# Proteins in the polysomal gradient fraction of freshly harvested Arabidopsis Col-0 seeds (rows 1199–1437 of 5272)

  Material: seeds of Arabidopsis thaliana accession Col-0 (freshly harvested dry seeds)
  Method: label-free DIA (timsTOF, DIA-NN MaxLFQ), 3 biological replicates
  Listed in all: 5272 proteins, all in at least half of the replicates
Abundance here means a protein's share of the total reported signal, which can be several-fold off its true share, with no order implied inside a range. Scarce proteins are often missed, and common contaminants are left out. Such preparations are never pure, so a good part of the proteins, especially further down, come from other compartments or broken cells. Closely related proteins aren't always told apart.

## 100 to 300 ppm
ACX1 (Peroxisomal acyl-coenzyme A oxidase 1): usual location: peroxisome; ALAAT1 (Alanine aminotransferase 1, mitochondrial): usual location: mitochondrion; ALDH12A1 (Delta-1-pyrroline-5-carboxylate dehydrogenase 12A1, mitochondrial): usual location: mitochondrion; ANN2 (Annexin D2): usual location: cytoplasm and cytosol; At1g08370 (mRNA-decapping enzyme-like protein): usual location: cytoplasm and p-body; At1g12230 (transaldolase); At1g16700 (NADH dehydrogenase [ubiquinone] iron-sulfur protein 8-B, mitochondrial): usual location: mitochondrion; At1g18070 (T10F20.8 protein).
At1g50380 (Prolyl endopeptidase); At1g60770 (Large ribosomal subunit protein mL101 (rPPR4)): usual location: mitochondrion; At1g67680 (Signal recognition particle subunit SRP72); At1g68220 (Aerobic coproporphyrinogen-III oxidase (DUF1218)); At1g72480 (Lung seven transmembrane receptor family protein); At2g18330 (AAA-type ATPase family protein); At2g22230 (3-hydroxyacyl-[acyl-carrier-protein] dehydratase); At2g39960 (Signal peptidase complex subunit 2): usual location: endoplasmic reticulum.
AT2G41150.1 (Plant/protein); At3g02420 (AT3g02420/F16B3_5); At3g11710 (Lysine--tRNA ligase, cytoplasmic): usual location: cytoplasm and cytosol; At3g48380 (Probable Ufm1-specific protease); At3g52300 (ATP synthase subunit d, mitochondrial): usual location: mitochondrion; At4g00090 (AT4g00090/F6N15_8); At4g09150 (T-complex protein 11); At4g13780 (Methionine--tRNA ligase, cytoplasmic): usual location: cytoplasm and cytosol.
At4g32390 (Probable sugar phosphate/phosphate translocator At4g32390): usual location: membrane; At5g07340 (Calnexin homolog 2): usual location: endoplasmic reticulum; At5g11680 (Classical AGP protein); At5g12960 (Proline-tRNA ligase (DUF1680)); At5g17530 (phosphoglucomutase (alpha-D-glucose-1,6-bisphosphate-dependent)); At5g27670 (Probable histone H2A.5): usual location: nucleus and chromosome; At5g66420 (AT5G66420 protein); B3GALT12 (Probable beta-1,3-galactosyltransferase 12): usual location: Golgi.
CAD4 (Cinnamyl alcohol dehydrogenase 4); CBSDUF6 (DUF21 domain-containing protein At4g33700): usual location: membrane; CCT3 (T-complex protein 1 subunit gamma): usual location: cytoplasm; CYP71B26 (Cytochrome P450 71B26): usual location: membrane; DOX1 (Alpha-dioxygenase 1): usual location: lipid droplet; F6I1.13 (Small ribosomal subunit protein mS29); FACE1 (CAAX prenyl protease 1 homolog): usual location: endoplasmic reticulum; GLO5/GLO1/GLO2 (Glycolate oxidase 3): usual location: peroxisome.
GLX2-4 (Probable hydroxyacylglutathione hydrolase 2, chloroplastic): usual location: plastid and chloroplast; GSA1/GSA2 (Glutamate-1-semialdehyde 2,1-aminomutase 1, chloroplastic): usual location: plastid and chloroplast; GSH1 (Glutamate--cysteine ligase, chloroplastic): usual location: plastid and chloroplast; HCF136 (Photosystem II stability/assembly factor HCF136, chloroplastic): usual location: plastid and chloroplast; MIC60 (MICOS complex subunit MIC60, mitochondrial): usual location: mitochondrion; MOP10.2 (AT5g05480/MOP10_2); MTG13.11 (Low-density receptor-like protein); OMA1 (Mitochondrial metalloendopeptidase OMA1): usual location: mitochondrion.
PAB8 (Polyadenylate-binding protein 8): usual location: cytoplasm and nucleus; PDS5C (Sister chromatid cohesion protein PDS5 homolog C): usual location: nucleus; PERK1 (Proline-rich receptor-like protein kinase PERK1): usual location: cell membrane; PHB1 (Prohibitin-1, mitochondrial): usual location: mitochondrion; PLAT2 (PLAT domain-containing protein 2): usual location: endoplasmic reticulum; PUX10 (Plant UBX domain-containing protein 10); RABG3D/RABG3C (Ras-related protein RABG3d): usual location: cell membrane; RGGC (RGG repeats nuclear RNA binding protein C): usual location: nucleus and cytoplasm.
RPL29 (Large ribosomal subunit protein uL29c): usual location: plastid and chloroplast; RPS2D (Small ribosomal subunit protein uS5w); SMT2 (24-methylenesterol C-methyltransferase 2); SPDSYN1 (Spermidine synthase 1); SUC2 (Sucrose transport protein SUC2): usual location: cell membrane; T12H20.10 (Phosphoenolpyruvate carboxylase family protein); T19K24.17 (Molybdenum cofactor sulfurase family protein); THFS (Formate--tetrahydrofolate ligase).
THH1 (Protein TOM THREE HOMOLOG 1): usual location: vacuole; TOM20-2 (Mitochondrial import receptor subunit TOM20-2): usual location: mitochondrion; TRN1 (Transportin-1): usual location: cytoplasm and nucleus; UGD2 (UDP-glucose 6-dehydrogenase 2); UXS4/UXS2 (UDP-glucuronic acid decarboxylase 4): usual location: Golgi; VHA-B1/VHA-B3 (V-type proton ATPase subunit B1): usual location: vacuole; VPS26B (Vacuolar protein sorting-associated protein 26B): usual location: cytoplasm and endosome membrane; XK2 (Xylulose kinase 2): usual location: cytoplasm.

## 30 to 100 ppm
2ODDC23.1 (Homoarginine-6-hydroxylase 2-ODD-C23.1): usual location: cytoplasm and cytosol; AAP1 (Amino acid permease 1): usual location: cell membrane; ABCB25 (ABC transporter B family member 25, mitochondrial): usual location: mitochondrion; ACCT1 (Acetyl-CoA acetyltransferase 1): usual location: cytoplasm and peroxisome; AHA11 (ATPase 11, plasma membrane-type): usual location: membrane; AHA4 (ATPase 4, plasma membrane-type): usual location: cell membrane; AKHSDH1 (Bifunctional aspartokinase/homoserine dehydrogenase 1, chloroplastic): usual location: plastid and chloroplast; ALB4 (ALBINO3-like protein 1, chloroplastic): usual location: plastid and chloroplast; AOG1 (Uncharacterized protein); APUM5 (Pumilio homolog 5): usual location: cytoplasm; ARA1 (L-arabinokinase): usual location: membrane; ARGAH1 (Arginase 1, mitochondrial): usual location: mitochondrion; ASNAP2 (Alpha-soluble NSF attachment protein 2): usual location: membrane; At1g06760/At2g30620 (Histone H1.1): usual location: nucleus and chromosome; At1g09500 (At1g09500/F14J9_16); At1g09620 (Leucine--tRNA ligase, cytoplasmic): usual location: cytoplasm and cytosol; At1g19450/At1g75220 (Sugar transporter ERD6-like 4): usual location: membrane; At1g19530 (DNA polymerase epsilon catalytic subunit A); At1g29880 (Glycine--tRNA ligase, mitochondrial 1): usual location: mitochondrion and cytoplasm; At1g31830 (Probable polyamine transporter At1g31830): usual location: cell membrane; At1g36050 (Endoplasmic reticulum vesicle transporter protein).
At1g61670 (Lung seven transmembrane receptor family protein); At1g68070 (RING-type E3 ubiquitin transferase); At1g72550 (Phenylalanine--tRNA ligase beta subunit, cytoplasmic): usual location: cytoplasm and cytosol; At2g14835 (Expressed protein); At2g20280 (Zinc finger CCCH domain-containing protein 21); At2g20420 (Succinate--CoA ligase [ADP-forming] subunit beta, mitochondrial): usual location: mitochondrion; At2g20760 (Clathrin light chain 1): usual location: cytoplasmic vesicle membrane and membrane; At2g33220 (NADH dehydrogenase [ubiquinone] 1 alpha subcomplex subunit 13-B): usual location: mitochondrion; At2g34970 (Translation initiation factor eIF2B subunit epsilon); At3g11780 (MD-2-related lipid recognition domain-containing protein / ML domain-containing protein); At3g12260 (NADH dehydrogenase [ubiquinone] 1 alpha subcomplex subunit 6): usual location: mitochondrion; At3g13560 (Glucan endo-1,3-beta-glucosidase 4): usual location: cell membrane; At3g53970 (Probable proteasome inhibitor); At4g12590 (ER membrane protein complex subunit 3); At4g14360 (Probable methyltransferase PMT3): usual location: Golgi; At4g18465 (Probable pre-mRNA-splicing factor ATP-dependent RNA helicase DEAH9); At4g27700 (Rhodanese-like domain-containing protein 14, chloroplastic): usual location: plastid and chloroplast; At4g28355 (Large ribosomal subunit protein uL22c); At4g28440 (Uncharacterized protein At4g28440); At5g13560 (At5g13560); At5g14540 (AT5G14540 protein).
At5g15910 (NAD(P)-binding Rossmann-fold superfamily protein); At5g18400 (Anamorsin homolog): usual location: cytoplasm and mitochondrion; At5g25754 (Eukaryotic translation initiation factor 3 subunit L); At5g44360 (Berberine bridge enzyme-like 23): usual location: secreted and cell wall; BAG7 (BAG family molecular chaperone regulator 7): usual location: endoplasmic reticulum; BRO1 (Vacuolar-sorting protein BRO1): usual location: cytoplasm and late endosome; CALS12 (Callose synthase 12): usual location: cell membrane; CARB (Carbamoyl phosphate synthase arginine-specific large chain, chloroplastic): usual location: plastid and chloroplast; CBSDUF3 (DUF21 domain-containing protein At2g14520): usual location: membrane; CBSDUF4 (Putative DUF21 domain-containing protein At1g03270): usual location: membrane; CCX2 (Cation/calcium exchanger 2): usual location: membrane; CLPP5 (ATP-dependent Clp protease proteolytic subunit 5, chloroplastic): usual location: plastid and chloroplast; CML20 (Probable calcium-binding protein CML20); CPX1 (Coproporphyrinogen-III oxidase 1, chloroplastic): usual location: plastid and chloroplast; CSY2 (Citrate synthase 2, peroxisomal): usual location: peroxisome; DRP1C (Phragmoplastin DRP1C): usual location: cytoplasm and cytoskeleton; EBM (Mannosylglycoprotein endo-beta-mannosidase); EMB2444 (Splicing factor 3B subunit 4); ENH1 (Rubredoxin family protein); ETFQO (Electron transfer flavoprotein-ubiquinone oxidoreductase, mitochondrial): usual location: mitochondrion; F17A17.6 (thiohydroximate-O-sulfate sulfate/sulfur-lyase (nitrile-forming)).
FER (Receptor-like protein kinase FERONIA): usual location: cell membrane; FTSH11 (ATP-dependent zinc metalloprotease FTSH 11, chloroplastic/mitochondrial): usual location: mitochondrion and plastid; FTSH8 (ATP-dependent zinc metalloprotease FTSH 8, chloroplastic): usual location: plastid and chloroplast; GGAT2 (Glutamate--glyoxylate aminotransferase 2): usual location: peroxisome; GLT1 (Glutamate synthase 1 [NADH], chloroplastic): usual location: plastid and chloroplast; GYRA (DNA gyrase subunit A, chloroplastic/mitochondrial): usual location: plastid and chloroplast; HDA2 (Histone deacetylase 2): usual location: nucleus; HEXO3 (Beta-hexosaminidase 3): usual location: cell membrane; HISN8 (Histidinol dehydrogenase, chloroplastic): usual location: plastid and chloroplast; HMGB1 (High mobility group B protein 1): usual location: nucleus; HSP70-9 (Heat shock 70 kDa protein 9, mitochondrial): usual location: mitochondrion and cytoplasm; IBI1 (Aspartate--tRNA ligase 2, cytoplasmic): usual location: cytoplasm and cytosol; IMPA2 (Importin subunit alpha-2): usual location: nucleus; ISS1 (Aromatic aminotransferase ISS1): usual location: cytoplasm; LACS9 (Long chain acyl-CoA synthetase 9, chloroplastic): usual location: plastid and chloroplast; LAP3/LAP2 (Leucine aminopeptidase 3, chloroplastic): usual location: plastid and chloroplast; LCAT3 (Phospholipase A(1) LCAT3): usual location: microsome membrane; LHCB5 (Chlorophyll a-b binding protein CP26, chloroplastic): usual location: plastid and chloroplast; MDAR1 (Monodehydroascorbate reductase 1, peroxisomal): usual location: peroxisome; MDAR2 (Monodehydroascorbate reductase 2): usual location: cytoplasm; MDAR5 (Monodehydroascorbate reductase, chloroplastic/mitochondrial): usual location: plastid and chloroplast.
MEE23 (Monolignol oxidoreductase AtBBE-like 15): usual location: secreted and cell wall; MMN10.21 (K-stimulated pyrophosphate-energized sodium pump protein); NDB2 (External alternative NAD(P)H-ubiquinone oxidoreductase B2, mitochondrial): usual location: mitochondrion and peroxisome; NEF1 (No exine formation 1); NHL2 (NDR1/HIN1-like protein 2): usual location: cell membrane; NPF8.1 (Protein NRT1/ PTR FAMILY 8.1): usual location: cell membrane; NSF (Vesicle-fusing ATPase): usual location: cytoplasm; NUP50A (Nuclear pore complex protein NUP50A): usual location: nucleus and nucleoplasm; OEP64 (Outer envelope protein 64, chloroplastic): usual location: plastid and chloroplast; PATL3 (Patellin-3): usual location: membrane and cytoplasm; PBD1/PBD2 (Proteasome subunit beta type-2-A): usual location: cytoplasm and nucleus; PCK2/PCK1 (Phosphoenolpyruvate carboxykinase (ATP) 2): usual location: cytoplasm; PDIL5-2 (Protein disulfide-isomerase 5-2): usual location: membrane; PDS5A (Sister chromatid cohesion protein PDS5 homolog A): usual location: nucleus; PEN6 (Seco-amyrin synthase); PEX11C (Peroxisomal membrane protein 11C): usual location: peroxisome; PGMP (Phosphoglucomutase, chloroplastic): usual location: plastid and chloroplast; PGRL1A (PGR5-like protein 1A, chloroplastic): usual location: plastid and chloroplast; PLAT1 (PLAT domain-containing protein 1): usual location: endoplasmic reticulum and plastid; PLC2 (Phosphoinositide phospholipase C 2): usual location: cell membrane; PMEI6 (Pectinesterase inhibitor 6): usual location: secreted and extracellular space.
POP2 (Gamma-aminobutyrate transaminase POP2, mitochondrial): usual location: mitochondrion; PPC2 (Phosphoenolpyruvate carboxylase 2): usual location: cytoplasm; PPD4 (PsbP domain-containing protein 4, chloroplastic): usual location: plastid and chloroplast; PSAL (Photosystem I reaction center subunit XI, chloroplastic): usual location: plastid and chloroplast; psbE (Cytochrome b559 subunit alpha): usual location: plastid and chloroplast; PSRP2 (Small ribosomal subunit protein cS22): usual location: plastid and chloroplast; PXG3 (Probable peroxygenase 3): usual location: microsome membrane and plastid; RBL19 (Rhomboid-like protein 19): usual location: membrane; RCA (Ribulose bisphosphate carboxylase/oxygenase activase, chloroplastic): usual location: plastid and chloroplast; RD21B (Probable cysteine protease RD21B); RFC1 (Replication factor C subunit 1): usual location: nucleus; RGP5 (Probable UDP-arabinopyranose mutase 5): usual location: cytoplasm and cytosol; RIN1 (RuvB-like protein 1): usual location: nucleus; RLP29 (Receptor like protein 29): usual location: cell membrane; rpl20 (Large ribosomal subunit protein bL20c): usual location: plastid and chloroplast; RPL21M (Large ribosomal subunit protein bL21m): usual location: mitochondrion; RPL27 (Large ribosomal subunit protein bL27c): usual location: plastid and chloroplast; RPL34B (Large ribosomal subunit protein eL34y); RPL3A (Large ribosomal subunit protein uL3c): usual location: plastid and chloroplast; RPN1A (26S proteasome non-ATPase regulatory subunit 2 homolog A): usual location: nucleus and cytoplasm; RPS26C (Small ribosomal subunit protein eS26x).
RPS31 (Small ribosomal subunit protein bTHXc): usual location: plastid and chloroplast; RPT4B/RPT4A (26S proteasome regulatory subunit S10B homolog B): usual location: cytoplasm and nucleus; RRA2 (Arabinosyltransferase RRA2): usual location: Golgi; RZ1C (Glycine-rich RNA-binding protein RZ1C): usual location: nucleus; SCD2 (Coiled-coil domain-containing protein SCD2): usual location: cell membrane and cytoplasmic vesicle; SDH7B (Succinate dehydrogenase subunit 7B, mitochondrial): usual location: mitochondrion; SDR1 ((+)-neomenthol dehydrogenase): usual location: cytoplasm; SEC221 (25.3 kDa vesicle transport protein SEC22-1): usual location: Golgi and endoplasmic reticulum; SEC3A (Exocyst complex component SEC3A): usual location: cytoplasm and cytosol; SFGH (S-formylglutathione hydrolase); SGR2 (Phospholipase SGR2): usual location: vacuole; SKS4 (At4g22010); SKU5 (Monocopper oxidase-like protein SKU5): usual location: secreted and cell wall; SOX (Sulfite oxidase): usual location: peroxisome; SPPA (Serine protease SPPA, chloroplastic): usual location: plastid and chloroplast; SPS1 (Sucrose-phosphate synthase 1); STP4 (Sugar transport protein 4): usual location: cell membrane; SUC3 (Sucrose transport protein SUC3): usual location: cell membrane; SWO1 (Protein SWOLLEN 1): usual location: nucleus; T8M16_80 (AT3g56750/T8M16_80); TGD1 (Protein TRIGALACTOSYLDIACYLGLYCEROL 1, chloroplastic): usual location: plastid and chloroplast.
TIF3E1 (Eukaryotic translation initiation factor 3 subunit E): usual location: cytoplasm and nucleus; TIF3F1 (Eukaryotic translation initiation factor 3 subunit F): usual location: cytoplasm; TIF3H1 (Eukaryotic translation initiation factor 3 subunit H): usual location: cytoplasm; TMN9 (Transmembrane 9 superfamily member 9): usual location: endosome membrane and Golgi; TOC33 (Translocase of chloroplast 33, chloroplastic): usual location: plastid and chloroplast; TTM1 (Inorganic pyrophosphatase TTM1): usual location: mitochondrion; TUBG1/TUBG2 (Tubulin gamma-1 chain): usual location: cytoplasm and cytoskeleton; UAH (Ureidoglycolate hydrolase): usual location: endoplasmic reticulum; UBP14 (Ubiquitin carboxyl-terminal hydrolase 14); UEV1C (Ubiquitin-conjugating enzyme E2 variant 1C); UGT89C1 (Flavonol 7-O-rhamnosyltransferase); USP (UDP-sugar pyrophosphorylase); VAMP722/VAMP721 (Vesicle-associated membrane protein 722): usual location: cell membrane and early endosome membrane; VCL1 (Protein VACUOLELESS1): usual location: vacuole and prevacuolar compartment membrane; VHA-a1 (V-type proton ATPase subunit a1): usual location: vacuole and Golgi; VHA-a2 (V-type proton ATPase subunit a2): usual location: vacuole; VHA-d2/VHA-d1 (V-type proton ATPase subunit d2): usual location: vacuole; VIPP1 (Membrane-associated protein VIPP1, chloroplastic): usual location: plastid and chloroplast; VPS26A/VPS26B (Vacuolar protein sorting-associated protein 26A): usual location: cytoplasm and endosome membrane; XI-1 (Myosin-5): usual location: cytoplasm.